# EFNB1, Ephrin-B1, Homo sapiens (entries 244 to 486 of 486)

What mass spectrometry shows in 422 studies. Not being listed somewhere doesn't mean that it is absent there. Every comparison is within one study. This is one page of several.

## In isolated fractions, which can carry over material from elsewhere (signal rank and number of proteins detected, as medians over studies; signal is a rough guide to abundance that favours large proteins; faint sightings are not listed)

cardiac progenitor cells, extracellular vesicles [#300 of 1300 (1 study)]
NB-EBC1 cells, plasma membrane [#620 of 5000 (1 study)]
RPMI 8226 cells, cell surface [#520 of 3400 (1 study)]
amniotic fluid, depleted of abundant proteins (Homo sapiens with Human cytomegalovirus) [#280 of 960 (1 study)]
SUP-B15 cells, cell surface [#460 of 2300 (1 study)]
SEM cells, cell surface [#470 of 2400 (1 study)]
BV-173 cells, cell surface [#500 of 2500 (1 study)]
RS4;11 cells, cell surface [#520 of 2600 (1 study)]
urine, extracellular vesicles [#530 of 2800 (2 studies, 330 to 730)]
LoVo cells, culture medium [#470 of 2100 (1 study)]
HEK293T cells, extracellular vesicles [#510 of 2300 (4 studies, 410 to 610)]
SH-SY5Y cells, cell surface [#530 of 2300 (1 study)]
HPDE cells, culture medium [#500 of 2000 (1 study)]
fetal cortex cerebroids, insoluble extracellular matrix fraction [#570 of 2500 (1 study)]
SK-N-AS cells, plasma membrane [#790 of 4400 (1 study)]
LAPC-4 cells, extracellular vesicles [#910 of 5600 (1 study)]
HEK293 cells, mitochondria [#890 of 5200 (2 studies, 860 to 910)]
pancreatic cancer cell lines, culture medium [#690 of 2900 (2 studies, 530 to 850)]
iPSC-derived astrocytes, extracellular vesicles [#670 of 2700 (1 study)]
SK-N-BE(2)-C cells, plasma membrane [#960 of 4900 (1 study)]
neuroblastoma xenograft, plasma membrane [#910 of 4300 (1 study)]
MRC-5 cells, membranes [#800 of 2800 (1 study)]
kidney organoids, extracellular matrix [#1100 of 3500 (1 study)]
NBL-S cells, plasma membrane [#1300 of 4800 (1 study)]

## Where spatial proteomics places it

plasma membrane [Flp-In 293 cells, HFFF2 cells, fibroblasts, U2OS cells, liver, HEK293 cells, SGBS adipocytes, iNeurons]

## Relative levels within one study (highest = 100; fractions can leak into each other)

bone cancer cell lines 100, stomach cancer cell lines 80, upper aerodigestive tract cancer cell lines 67, pancreas cancer cell lines 54, down to haematopoietic and lymphoid cancer cell lines 13
HBMEC/ciB cells plasma membrane 100, HBMEC/ciB cells crude membranes 75, hCMEC/D3 cells plasma membrane 62, hCMEC/D3 cells crude membranes 44
HCC1187 cells 100, BT-549 cells 67, HCC1937 cells 47, HCC1569 cells 43, down to SK-BR-3 cells 25
MDA-MB-157 cells 100, SUM149PT cells 50, HCC38 cells 36, HCC1143 cells 34, down to T47D cells 22
HCC2157 cells 100, BT-549 cells 90, SUM185PE cells 52, HCC1937 cells 50, down to MDA-MB-453 cells 35
HT-29 cells 100, RKO cells 9, induced pluripotent stem cells 4
embryoid bodies 100, foreskin fibroblasts 49, embryonic stem cells 36
REH cells cell surface 100, TOM-1 cells cell surface 40, SEM cells cell surface 13, SUP-B15 cells cell surface 12, down to EBV B lymphoblastoid cells cell surface 2
SK-MEL-1 cells 100, RPMI-7951 cells 51, SH-4 cells 14, SK-MEL-3 cells 14, down to A375 cells 3
REH cells 100, COG-LL-355h cells 97, ALL-PO cells 93, NALM-16 cells 85, down to HPB-ALL cells 12
KYSE-270 cells 100, COR-L24 cells 76, TT cells 9
fractions of trophectoderm stem cells: extracellular vesicles 100
CAL-33 cells 100, HEK293T cells 44, SK-N-AS cells 23, Jurkat cells 12
U2OS cells 100, HCT116 cells 53, HEK293T cells 50, RPE1 cells 25
SNU-387 cells 100, SNU-182 cells 61, PH5CH hepatocytes 36, HuH-6 cells 18, down to Hep3B cells 2
pancreatic cancer cell lines culture medium 100, colorectal cancer cell lines culture medium 49, cancer-associated fibroblasts culture medium 40, lung cancer cell lines culture medium 35
AsPC-1 cells 100, SW1990 cells 50, PANC-1 cells 15, HPAC cells 8, down to MIA PaCa-2 cells 4
SNU-387 cells 100, SNU-182 cells 62, PH5CH cells 36, PH5CM-LTb1 cells 25, down to Hep3B cells 2
NCI-H23 cells culture medium 100, NCI-H1975 cells culture medium 38, NCI-H1437 cells culture medium 37
KURAMOCHI cells 100, OVSAHO cells 38, IGROV1 cells 28, SK-OV-3 cells 22, down to JHOC-5 cells 6

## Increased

SARS-CoV-2 infection vs mock, in primary human brain astrocytes cultured from healthy cortical tissue: 1.7× (n=3)
HIV-1 and SARS-CoV-2 co-infection vs mock, in primary human brain astrocytes cultured from healthy cortical tissue: 2.6× (n=3)
day 25 vs day 0 of differentiation, in human cerebral organoids derived from stem cells: 2× (n=4)
day 43 vs day 0 of differentiation, in human cerebral organoids derived from stem cells: 1.9× (n=4)
day 70 vs day 0 of differentiation, in human cerebral organoids derived from stem cells: 1.8× (n=4)
day 120 vs day 0 of differentiation, in human cerebral organoids derived from stem cells: 1.8× (n=4)
doxycycline-induced EWSR1-FLI1 knockdown vs untreated, in human CHLA-10 Ewing sarcoma cells with doxycycline-inducible EWSR1-FLI1 shRNA: 1.7× (n=3)
differentiated cells vs stem cells, in differentiated epithelial cells of human colon organoids grown in vitro vs stem cells of human colon organoids grown in vitro: 1.8× (n=3)
cortical organoids (IDMA medium) vs undifferentiated iPSCs, in 10-week cortical organoids differentiated from human induced pluripotent stem cells vs human induced pluripotent stem cells (UCLiOO017-A-1 line): quantified only in IDMA organoid (n=3)
cortical organoids (BrainPhys medium) vs undifferentiated iPSCs, in 10-week cortical organoids differentiated from human induced pluripotent stem cells vs human induced pluripotent stem cells (UCLiOO017-A-1 line): quantified only in BrainPhys organoid (n=3)
rosiglitazone vs solvent control, in adipocytes differentiated in culture from stromal vascular fraction cells of human subcutaneous adipose tissue: 1.8× (n=7)
embryoid bodies vs iPSCs, in embryoid bodies differentiated from human hi12 iPSCs vs human hi12 induced pluripotent stem cells: 6× (n=3)
embryoid body differentiation vs undifferentiated stem cells, in embryoid bodies differentiated from human H9 embryonic stem cells vs human H9 embryonic stem cells: 1.4× (n=3)
embryoid body differentiation vs undifferentiated stem cells, in embryoid bodies differentiated from human HS980 embryonic stem cells vs human HS980 embryonic stem cells: 2.7× (n=3)
doxycycline-induced EWSR1-FLI1 knockdown vs untreated, in human EW-1 Ewing sarcoma cells with doxycycline-inducible EWSR1-FLI1 shRNA: 1.9× (n=3)
doxycycline-induced EWSR1-FLI1 knockdown vs untreated, in human EW-22 Ewing sarcoma cells with doxycycline-inducible EWSR1-FLI1 shRNA: 1.6× (n=3)
neoplastic parenchyma vs histologically healthy acinar parenchyma, in microdissected parenchymal regions of pancreas from pancreatic ductal adenocarcinoma patients: quantified only in neoplastic parenchyma (n=9)
C9ORF72 frontotemporal dementia vs control, in synaptosomes from postmortem human frontal cortex: 1.5× (n=10)
HSV-1 infection 72 h vs 0 h, in human gingival fibroblasts cultured in vitro: 1.7× (n=3)
5 µM FRB44 vs untreated, in patient-derived GNS166 glioma stem cells cultured as adherent neural stem cell cultures: 2× (n=4)
5 µM FRB56 vs untreated, in patient-derived GNS166 glioma stem cells cultured as adherent neural stem cell cultures: 2.3× (n=4)
V8 protease (24 h) vs vehicle control, in culture medium of human HaCaT keratinocytes: 1.9× (n=5)
chloroquine vs untreated, in human Hap1 cells: 1.6× (n=2)
chloroquine vs untreated, both DDI2 knockout, in human Hap1 cells: 1.7× (n=2)
MRPS27 knockout vs wild type, in human HEK293 cells: 4.8× (n=4)
MRPS31 knockout vs wild type, in human HEK293 cells: 2.2× (n=4)
ATP5MG-tFT vs ILE-Deg-tFT expression, in human HEK293 Flp-In T-REx cells: 2× (n=4)
chronic heat stress 39 °C for 1 day vs 37 °C, wild type, in human HEK293T cells: 1.6× (n=3)
PHD2 and GSTP1 double knockout vs control, in human HT29 colorectal cancer cells: 1.7× (n=3)
DMAG-17 (3 days) vs untreated, in proliferative early-passage human IMR90 lung fibroblasts: 1.5× (n=3)
induced hepatocytes vs iPSCs, both control, in induced hepatocytes differentiated from human iPSCs in culture vs human induced pluripotent stem cells: 1.6× (n=5)
day 2 vs day 0 of neuronal differentiation, in H9 human embryonic stem cells differentiating into induced neurons by NGN2 induction: 1.6× (n=2)
day 4 vs day 0 of neuronal differentiation, in H9 human embryonic stem cells differentiating into induced neurons by NGN2 induction: 2.6× (n=2)
day 6 vs day 0 of neuronal differentiation, in H9 human embryonic stem cells differentiating into induced neurons by NGN2 induction: 2.2× (n=2)
day 8 vs day 0 of neuronal differentiation, in H9 human embryonic stem cells differentiating into induced neurons by NGN2 induction: 2.3× (n=2); this study has 2 more such comparisons
day 17 of differentiation vs day 0, in human induced pluripotent stem cells differentiated into keratinocytes in culture: 3.1× (n=5)
day 3 of neuronal differentiation vs undifferentiated iPSCs, in human KOLF2.1J iPSCs differentiated into neurons in culture: 3× (n=5)
day 7 of neuronal differentiation vs undifferentiated iPSCs, in human KOLF2.1J iPSCs differentiated into neurons in culture: 2.3× (n=5)
day 10 of neuronal differentiation vs undifferentiated iPSCs, in human KOLF2.1J iPSCs differentiated into neurons in culture: 1.7× (n=5)
day 14 of neuronal differentiation vs undifferentiated iPSCs, in human KOLF2.1J iPSCs differentiated into neurons in culture: 1.6× (n=5); this study has 2 more such comparisons
day 3 vs day 0 of doxycycline-induced NGN3 differentiation, in human NGN3-inducible iPSC-derived neurons (NGN3m line) differentiated in culture: quantified only in Day 3 (n=3)
day 5 vs day 0 of doxycycline-induced NGN3 differentiation, in human NGN3-inducible iPSC-derived neurons (NGN3m line) differentiated in culture: quantified only in Day 5 (n=3)
day 5 vs day 3 of doxycycline-induced NGN3 differentiation, in human NGN3-inducible iPSC-derived neurons (NGN3m line) differentiated in culture: 2× (n=3)
day 7 of differentiation vs day 0 iPSCs, in human Ff-I01 iPSCs differentiated into hepatocyte-like cells in 2D culture: 1.6× (n=3)
day 9 of differentiation vs day 0 iPSCs, in human Ff-I01 iPSCs differentiated into hepatocyte-like cells in 2D culture: 1.4× (n=3)
day 11 of differentiation vs day 0 iPSCs, in human Ff-I01 iPSCs differentiated into hepatocyte-like cells in 2D culture: 2.3× (n=3)
day 13 of differentiation vs day 0 iPSCs, in human Ff-I01 iPSCs differentiated into hepatocyte-like cells in 2D culture: 4.5× (n=3)
day 17 of differentiation vs day 0 iPSCs, in human Ff-I01 iPSCs differentiated into hepatocyte-like cells in 2D culture: 3.2× (n=2)
day 15 of differentiation vs day 0, wild type, in human LUHMES cells differentiated towards neurons in culture: 1.6× (n=3)
squamous cell carcinoma vs adenocarcinoma, in early-stage non-small cell lung cancer tumours: 1.3× (n=32)
cisplatin-resistant vs cisplatin-sensitive, in human MDA-MB-231 triple-negative breast cancer cells: 2× (n=3)
day 21 neural stem cells vs day 0 iPSCs, in 3D neural stem cell spheroids derived from human SBAD2 iPSCs by neural induction vs human SBAD2 induced pluripotent stem cells: quantified only in D21 control (n=5)
EZH2 inhibitor vs DMSO, in human OCI-Ly18 diffuse large B cell lymphoma cells: 1.7× (n=4)
DOT1L inhibitor plus EZH2 inhibitor vs DMSO, in human OCI-Ly18 diffuse large B cell lymphoma cells: 3.7× (n=4)
MEK inhibitor (72 h) vs DMSO, in human high-grade serous ovarian cancer cells: 3.6× (n=3)
day 3 vs day 0 of neuronal induction, 2D culture, in human ReNcell neural stem cells differentiated into neurons: 2× (n=2)
day 8 vs day 0 of neuronal induction, 2D culture, in human ReNcell neural stem cells differentiated into neurons: 2.6× (n=2)
day 18 vs day 0 of neuronal induction, 2D culture, in human ReNcell neural stem cells differentiated into neurons: 1.6× (n=2)
day 3 vs day 0 of neuronal induction, 3D culture, in human ReNcell neural stem cells differentiated into neurons: 2× (n=2); this study has 2 more such comparisons
48 h after enzymatic dissociation vs undissociated monolayer, in human induced pluripotent stem cell-derived retinal pigment epithelium monolayers: 1.4× (n=3)
rosiglitazone vs DMSO (4 days), in in vitro differentiated human SGBS adipocytes: 1.8× (n=4)
10 µM TBBPS vs DMSO (4 days), in in vitro differentiated human SGBS adipocytes: 1.7× (n=4)
rosiglitazone vs DMSO (8 days), in in vitro differentiated human SGBS adipocytes: 1.6× (n=3)
10 µM TBBPS vs DMSO (8 days), in in vitro differentiated human SGBS adipocytes: 1.6× (n=4)
doxycycline-induced EWSR1-FLI1 knockdown vs untreated, in human SK-ES-1 Ewing sarcoma cells with doxycycline-inducible EWSR1-FLI1 shRNA: 2× (n=3)
EZH2 inhibitor vs DMSO, in human SU-DHL-6 diffuse large B cell lymphoma cells: 1.6× (n=4)
DOT1L inhibitor plus EZH2 inhibitor vs DMSO, in human SU-DHL-6 diffuse large B cell lymphoma cells: 1.8× (n=4)
hypoxia vs normoxia, both at pH 6.4, in human SW1222 colorectal cancer cells: 3.5× (n=3)
acidic pH 6.4 vs pH 7.4, both in hypoxia, in human SW1222 colorectal cancer cells: 3.2× (n=3)
2% DMSO vs N2B27 medium without DMSO, in human naive pluripotent stem cells differentiated in 2D culture toward trophectoderm: 2.6×
Nutlin-3a (24 h) vs DMSO, in parental cells, in human U2OS osteosarcoma cells: 3.7× (n=10)
Nutlin-3a (24 h) vs DMSO, in RFX7 knock-out cells, in human U2OS osteosarcoma cells: 3.2× (n=10)
laminar shear stress vs static, in human umbilical vein endothelial cells (HUVEC) cultured under flow or static conditions: 2.3× (n=4)
laminar vs oscillatory shear stress, in human umbilical vein endothelial cells (HUVEC) cultured under flow or static conditions: 4.5× (n=4)
recipients 4 weeks after transplantation vs donors before transplantation, in urine of people in living kidney transplantation: 2.4× (n=23)
recipients 1 year after transplantation vs donors before transplantation, in urine of people in living kidney transplantation: 3.1× (n=4)
aging vs control, in human WI-38 fibroblast cells: 1.9×

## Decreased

22Rv1 prostate cancer cells vs benign RWPE-1 cells, both in MEM, in human 22Rv1 prostate cancer cells vs human RWPE-1 benign prostate epithelial cells: quantified only in RWPE-1 MEM (n=3)
thalidomide-degrader-resistant vs parental, in human A1847 ovarian cancer cells: 1.6× (n=4)
SARS-CoV-2 infection (24 h) vs mock, in human A549-ACE2 cells: 1.9× (n=4)
adrenocortical tumour vs normal adrenal tissue, in adrenal gland tissue from children: 1.8× (n=32)
myelomeningocele vs healthy fetuses, in amniotic fluid supernatant from human fetal pregnancies: 2× (n=18)
term vs second trimester gestation, in extracellular vesicles isolated from human amniotic fluid: 2.6× (n=6)
triple-negative breast tumor vs matched adjacent non-tumor tissue, in surgically resected breast tissue from patients with triple-negative breast cancer: 4.5× (n=9)
SARS-CoV-2 infection vs mock, both vehicle-treated, in primary normal human bronchial epithelial cells (NHBE) grown in culture: 1.6× (n=6)
alpha variant SARS-CoV-2 (3 days) vs not infected, in human Calu-3 lung adenocarcinoma cells: 1.3× (n=3)
ancestral SARS-CoV-2 (7 days) vs UV-inactivated ancestral virus, in human Calu-3 lung adenocarcinoma cells: 1.4× (n=3)
ancestral SARS-CoV-2 (7 days) vs not infected, in human Calu-3 lung adenocarcinoma cells: 1.5× (n=3)
alpha variant SARS-CoV-2 (7 days) vs not infected, in human Calu-3 lung adenocarcinoma cells: 1.7× (n=3)
subarachnoid hemorrhage vs control, in cerebrospinal fluid from human patients: 1.7× (n=4)
DAP5 shRNA knockdown vs non-targeting shRNA, in human H9 embryonic stem cells grown on Matrigel after passage on mouse feeder fibroblasts: 2.7× (n=4)
TGFB1 (10 ng/mL, 48 h) vs untreated, in human HCCLM3 hepatocellular carcinoma cells: 1.8× (n=3)
COX6B1 knockout vs wild type, in human HEK293 cells: 2.1× (n=3)
ATP5F1B knockout vs wild type, in human HEK293 cells: 1.5× (n=3)
SDHA knockout vs control, in human HEK293 cells: 2.5× (n=3)
hypoxia (1% O2, 1 week) vs normoxia (21% O2), in human HEK293 wild-type cells: 2.1× (n=3)
miR-34a vs negative control siRNA, in human HEK293T cells: 1.7× (n=5)
abasic-modified miR-34a vs negative control siRNA, in human HEK293T cells: 1.8× (n=5)
vaccinia virus infection (18 h) vs mock, in human HFFF-TERT fibroblasts, cell-surface glycoprotein enrichment: 2.3× (n=2)
replicative senescence vs proliferative, both treated with 8 uM Bortezomib for 4 h, in human IMR90 lung fibroblasts: 1.8× (n=4)
8 uM Bortezomib (4 h) vs untreated, senescent cells, in human IMR90 lung fibroblasts: 1.5× (n=4)
day 7 of neuronal induction vs undifferentiated iPSCs, in human iPSC-derived cells carrying doxycycline-inducible NGN2, cultured feeder-free: 2.9× (n=3)
JC polyomavirus infection (day 21) vs mock infection, in small extracellular vesicles from the supernatant of human iPSC-derived astrocytes: 1.6× (n=4)
JC polyomavirus infection (day 28) vs mock infection, in small extracellular vesicles from the supernatant of human iPSC-derived astrocytes: 1.9× (n=4)
day 4 of differentiation vs day 0 iPSCs, in human Ff-I01 iPSCs differentiated into hepatocyte-like cells in 2D culture: 1.6× (n=2)
triciribine (24 h) vs DMSO (24 h), in human KASUMI-10 acute lymphoblastic leukemia cells: 1.3× (n=4)
PUM2 siRNA vs non-targeting siRNA, in human KGN granulosa tumor cells: 2.3× (n=3)
hypoxia (1% O2, 48 h) vs normoxia at day 20, in iPSC-derived kidney organoids at day 20 of differentiation: 1.6× (n=4)
hypoxia (1% O2, 48 h) then 5-day normoxic recovery vs normoxia at day 25, in iPSC-derived kidney organoids at day 25 of differentiation: 1.6× (n=4)
day 34 vs day 22 of differentiation, in kidney organoids differentiated from human induced pluripotent stem cells: 2× (n=3)
hepatocellular carcinoma vs intrahepatic cholangiocarcinoma on normal liver, in fresh-frozen tumour tissue from patients with liver or bile duct cancers: 3.9× (n=6)
LNCaP prostate cancer cells vs benign RWPE-1 cells, both in MEM, in human LNCaP prostate cancer cells vs human RWPE-1 benign prostate epithelial cells: quantified only in RWPE-1 MEM (n=3)
lung tumor vs normal tumor-adjacent tissue, in lung tissue of non-small cell lung cancer patients: 3.2× (n=25)
ovariectomy with vehicle vs intact mice with vehicle, in MM134 human lobular carcinoma cell xenograft tumours grown intraductally in mouse mammary glands: 2.6× (n=5)
tamoxifen-resistant (TAMR) cells with 4-hydroxytamoxifen vs parental cells in normal medium, in human MCF7 breast cancer cells: quantified only in parental (n=3)
TR-57 (150 nM, 48 h) vs DMSO vehicle, in human MDA-MB-231 triple-negative breast cancer cells: 1.7× (n=11)
5 uM brequinar (7 days) vs DMSO, in human PaTu-8902 pancreatic cancer cells: 2× (n=3)
long-term zinc treatment vs untreated, in human PC-3 prostate cancer cells: 4× (n=3)
doxycycline-induced EWSR1-FLI1 knockdown vs untreated, in human RD-ES Ewing sarcoma cells with doxycycline-inducible EWSR1-FLI1 shRNA: 1.6× (n=3)
differentiated vs undifferentiated, wild type, in human SH-SY5Y neuroblastoma cells: quantified only in Undiff WT (n=3)
SW620 vs SW480 cells, in human SW620 colorectal adenocarcinoma cells vs human SW480 colorectal adenocarcinoma cells: 2.4× (n=3)
day 90 vs day 60, in intact dorsal forebrain-enriched telencephalic organoids grown from human H9 embryonic stem cells: 1.3× (n=3)
GRASP55 knockout vs wild type, in secreted proteins in culture medium of human WI-26 fibroblasts: 1.5× (n=4)

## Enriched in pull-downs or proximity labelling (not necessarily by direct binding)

wild-type KRAS PhastID pull-down vs no-bait control, in PhastID proximity-labeling streptavidin pull-downs from human A549 cells: 90× (n=3)
KRAS G12C PhastID pull-down vs no-bait control, in PhastID proximity-labeling streptavidin pull-downs from human A549 cells: 41× (n=3)
KRAS G12D PhastID pull-down vs no-bait control, in PhastID proximity-labeling streptavidin pull-downs from human A549 cells: 53× (n=3)
KRAS G12V PhastID pull-down vs no-bait control, in PhastID proximity-labeling streptavidin pull-downs from human A549 cells: 30× (n=3)
CD9-TurboID vs cytosolic TurboID, 30 min biotin, in streptavidin pull-downs of biotinylated proteins from CD9-knockout human A549 lung epithelial cells: quantified only in CD9 uninfected 30 min (n=3)
CD9-TurboID vs cytosolic TurboID, 60 min biotin, in streptavidin pull-downs of biotinylated proteins from CD9-knockout human A549 lung epithelial cells: quantified only in CD9 uninfected 60 min (n=3)
CD9-TurboID vs cytosolic TurboID, 240 min biotin, in streptavidin pull-downs of biotinylated proteins from CD9-knockout human A549 lung epithelial cells: quantified only in CD9 uninfected 240 min (n=3)
anti-PD-L1 proximity biotinylation pull-down vs IgG1 isotype control, in streptavidin pull-downs of surface proximity-biotinylated proteins from human BLM melanoma cells: 5.2× (n=3)
biotin vs no biotin in MyrPalm-BirA* cells, in streptavidin pull-downs from sucrose-gradient fractions of human cells expressing MyrPalm-BirA*: quantified only in MyrPalm plus biotin (n=3)
MyrPalm-BirA* with biotin vs non-targeted BirA*, in streptavidin pull-downs from sucrose-gradient fractions of human cells expressing MyrPalm-BirA* vs streptavidin pull-downs from sucrose-gradient fractions of human cells expressing BirA*: quantified only in MyrPalm plus biotin (n=2)
Kir2.1 wild-type BioID vs transmembrane control BioID, in BirA*-FLAG bait BioID streptavidin pull-downs from human Flp-In T-REx 293 cells: 16× (n=3)
Kir2.1 Δ314-315 mutant BioID vs transmembrane control BioID, in BirA*-FLAG bait BioID streptavidin pull-downs from human Flp-In T-REx 293 cells: 2.9× (n=3)
EPHB6-BirA*-FLAG pull-down vs YFP-BirA*-FLAG control, in streptavidin pull-downs from human Flp-In T-REx HEK293 cells expressing BirA* fusion proteins, treated with tetracycline and biotin: 15× (n=3)
TurboID-CFTR WT pull-down vs non-transfected cells, in streptavidin pull-downs of biotinylated proteins from human HEK293 cells: quantified only in TurboID-CFTR WT (n=4)
LYN-miniTurbo pull-down vs GFP-miniTurbo, both DMSO, in streptavidin pull-downs of miniTurbo proximity labelling in human Flp-In T-REx 293 cells: 12× (n=3)
TurboID-TMEM192 vs cytosolic TurboID-NES, both after starvation and replenishment, in streptavidin pull-downs of biotinylated proteins from human Flp-In T-REx 293 cells expressing TurboID fusions: 89× (n=3)
miniTurbo-CSNK1G1 (30 min biotin) vs miniTurbo-V5 alone (60 min biotin), in streptavidin pull-downs from human HEK293T cells: quantified only in CK1γ1 bait (n=3)
wild-type ZFP36L1-APEX2 pull-down vs GFP-APEX2 control, in streptavidin pull-downs of APEX2-labelled proteins from human HEK293T cells expressing APEX2 fusion constructs: 2.1× (n=3)
mEGFP-SEC22B pull-down vs mEGFP alone pull-down, in GFP-Trap pull-downs from lentivirally transduced human HUVECs: quantified only in SEC22B-GFP (n=3)
TLR7 probe vs IgG control, in streptavidin pull-downs of cell-surface proximity-labelled human MEL562 melanoma cells: quantified only in TLR7 probe (n=3)
TYK2-TurboID vs TurboID-GFP-NES, no IFN-α2, in streptavidin pull-downs of biotinylated proteins from human MRC-5/hTERT lung fibroblasts expressing TurboID fusions: quantified only in TYK2 0 min (n=3)
TYK2-TurboID vs TurboID-GFP-NES, both with IFN-α2 for 20 min, in streptavidin pull-downs of biotinylated proteins from human MRC-5/hTERT lung fibroblasts expressing TurboID fusions: quantified only in TYK2 20 min (n=3)
TYK2-TurboID vs TurboID-GFP-NES, both with IFN-α2 for 120 min, in streptavidin pull-downs of biotinylated proteins from human MRC-5/hTERT lung fibroblasts expressing TurboID fusions: quantified only in TYK2 120 min (n=3)
basolateral biotinylated pull-down vs non-biotinylated background, in NeutrAvidin pull-downs from polarized human T84 cell monolayers on transwell inserts: 19× (n=4)
FRS2-APEX2 pull-down vs FRS2-mNeonGreen no-APEX control, in serum-free medium, in streptavidin pull-downs of biotin-phenol-labeled proteins from human UW228 medulloblastoma cells expressing FRS2 fusions: quantified only in APEX2 serum-free (n=3)

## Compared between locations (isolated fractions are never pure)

P1 subpopulation vs unfractionated bulk sEVs, in Homo sapiens cardiac progenitor cells extracellular vesicles: 2.1× higher (n=4)
P2 subpopulation vs unfractionated bulk sEVs, in Homo sapiens cardiac progenitor cells extracellular vesicles: 2.1× higher (n=4)
P3 vs P2 subpopulation, in small extracellular vesicles from human cardiac progenitor cell cultures, SEC-separated: 2.8× lower (n=4)
cortical plate vs ventricular zone, in microdissected layers of human developing neocortex: 5.4× lower (n=4, technical repeats)
exomeres vs extracellular vesicle pellet, 2D culture, in conditioned medium of human DiFi colorectal cancer cells: quantified only in EV pellet 2D (n=3)
non-vesicular fraction vs small EVs, in conditioned medium of human DiFi colorectal cancer cells grown in a 3D hollow-fiber bioreactor: quantified only in Small EVs (n=4)
foreskin fibroblasts vs HS980 embryonic stem cells, in Homo sapiens: 1.3× higher (n=3)
HBMEC/ciB vs hCMEC/D3 plasma membrane, in Homo sapiens plasma membrane: 1.6× higher (n=3)
immortalized HCMEC/D3 cells vs primary HBMVEC, in Homo sapiens: 1.8× lower (n=3)
HepG2 cells vs PH5CH hepatocytes, in Homo sapiens: 6.1× lower (n=3)
HLE cells vs PH5CH hepatocytes, in Homo sapiens: 4.5× lower (n=3)
HT-29 cells vs iPSCs, in Homo sapiens: 27× higher (n=3)
KURAMOCHI vs OVSAHO cells, in Homo sapiens: 2.6× higher (n=6)
KURAMOCHI vs NIHOVCAR3 cells, in Homo sapiens: 4.6× higher (n=6)
KURAMOCHI vs CAOV3 cells, in Homo sapiens: 10× higher (n=6)
hSYN1::dTomato+ neurons vs SOX2::EGFP+ progenitors at day 40, in Homo sapiens: 2.6× lower (n=3)
hSYN1::dTomato+ neurons vs SOX2::EGFP+ progenitors at day 60, in Homo sapiens: 2.4× lower (n=3)
hSYN1::dTomato+ neurons vs SOX2::EGFP+ progenitors at day 90, in Homo sapiens: 1.4× lower (n=3)
RS4;11 B-ALL cells vs EBV B lymphoblastoid cells, in Homo sapiens cell surface: 3.6× higher (n=3)
SCC-25 cells vs HSC-6 cells, in Homo sapiens: 5.5× higher (n=3)
small extracellular vesicles vs cell lysate, in human SW480 colorectal cancer cells: quantified only in SW480 sEV (n=3)
large extracellular vesicles vs cell lysate, in human SW480 colorectal cancer cells: quantified only in SW480 lEV (n=3)
small extracellular vesicles vs cell lysate, in human SW620 colorectal cancer cells: quantified only in SW620 sEV (n=3)
extracellular vesicles vs whole cell lysate, in Homo sapiens trophectoderm stem cells: quantified only in EVs (n=6)

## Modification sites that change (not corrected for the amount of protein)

K289 ubiquitylation (GlyGly on lysine) (P98172): atrial fibrillation vs sinus rhythm, in left atrial appendage tissue of patients undergoing cardiac valve surgery: 1.8× higher (n=3)
K59 acetylation (P98172): MS-275 (3 µM, 24 h) vs untreated, in human HAP1 cells: 1.4× lower (n=3)
S281 phosphorylation (P98172): vvDD-IL2 vaccinia virus infection vs mock, in human PANC-1 pancreatic carcinoma cells: 1.6× lower (n=4)
S281 phosphorylation (P98172): DYRK1A(WT)-SFB overexpression vs parental, in human RPE-1 retinal pigment epithelial cells: 2.6× higher (n=4)
S281 phosphorylation (P98172): kinase-dead DYRK1A(K188R)-SFB vs wild-type DYRK1A-SFB overexpression, in human RPE-1 retinal pigment epithelial cells: 2.4× lower (n=4)
S281 phosphorylation (P98172): SCF (8 min) vs untreated, in human skin-derived mast cells cultured from skin: 1.6× higher (n=3)
S281 phosphorylation (P98172): SCF (8 min) vs untreated, in human skin-derived mast cells cultured from foreskin tissue: 1.6× higher (n=3)
S281 phosphorylation (P98172): 4 days vs 0 min of differentiation, in human pluripotent stem cells differentiating into cerebral organoids: 1.7× higher (n=4)
S281 phosphorylation (P98172): 8 days vs 0 min of differentiation, in human pluripotent stem cells differentiating into cerebral organoids: 2.7× higher (n=4)
S283 phosphorylation (P98172): vvDD-IL2 vaccinia virus infection vs mock, in human PANC-1 pancreatic carcinoma cells: 2.5× lower (n=4)
S283 phosphorylation (P98172): 8 days vs 0 min of differentiation, in human pluripotent stem cells differentiating into cerebral organoids: 2× higher (n=4)
S287 phosphorylation (P98172): Salmonella infection (30 min) vs uninfected, in human HCT116 cells: 2× higher (n=3)
S287 phosphorylation (P98172): Salmonella infection for 2 h vs 30 min, in human HCT116 cells: 1.8× lower (n=3)
S287 phosphorylation (P98172): vvDD-IL2 vaccinia virus infection vs mock, in human PANC-1 pancreatic carcinoma cells: 1.6× lower (n=4)
S287 phosphorylation (P98172): copanlisib (24 h) vs vehicle control (24 h), in human pancreatic ductal adenocarcinoma cells: 2.4× lower (n=3)
S287 phosphorylation (P98172): copanlisib plus subasumstat (24 h) vs vehicle control (24 h), in human pancreatic ductal adenocarcinoma cells: 2.2× lower (n=3)
S287 phosphorylation (P98172): kinase-dead DYRK1A(K188R)-SFB vs wild-type DYRK1A-SFB overexpression, in human RPE-1 retinal pigment epithelial cells: 1.4× higher (n=4)
S300 phosphorylation (P98172): 10% serum (10 min) vs untreated, in human HaCaT cells: 2× lower (n=4)
S338 phosphorylation (P98172): 10% serum (10 min) vs untreated, in human cardiac myocytes (HCM) in culture: 4.7× higher (n=4)
S338 phosphorylation (P98172): 10% serum (10 min) vs untreated, in human DLD-1 cells: 3.6× higher (n=4)
S338 phosphorylation (P98172): 10% serum (10 min) vs untreated, in human HaCaT cells: 4.2× higher (n=4)
S338 phosphorylation (P98172): 10% serum (10 min) vs untreated, in human ML-1 cells: 7.8× higher (n=4)
Y313 phosphotyrosine (P98172): ETC-159 (56 h) vs vehicle, in orthotopic xenograft tumours of human HPAF-II pancreatic cancer cells in NSG mice: 5× lower (n=5)
Y329 phosphorylation (P98172): 10% serum (10 min) vs untreated, in human HaCaT cells: 2.2× higher (n=4)
Y329 phosphotyrosine (P98172): ETC-159 (56 h) vs vehicle, in orthotopic xenograft tumours of human HPAF-II pancreatic cancer cells in NSG mice: 3.1× lower (n=5)
Y343 phosphorylation (P98172): 10% serum (10 min) vs untreated, in human cardiac myocytes (HCM) in culture: 4.1× higher (n=4)